SCO0907 (Dehydrogenase), Streptomyces coelicolor

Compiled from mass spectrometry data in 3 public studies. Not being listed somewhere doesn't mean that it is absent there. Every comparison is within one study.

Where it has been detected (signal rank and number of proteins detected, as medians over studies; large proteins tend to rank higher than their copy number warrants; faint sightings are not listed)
* cultured cells: no. 1200 of 2100 (2 studies, 1000 to 1400)

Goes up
* 41 h vs 29 h after inoculation (after vs before phosphate depletion) — mycelium of Streptomyces coelicolor M145 from batch fermentations — quantified only in M145 41 h (n=3)

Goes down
* strain 2H1I vs wild type — Streptomyces coelicolor colonies grown on SFM agar — 1.8x (n=3)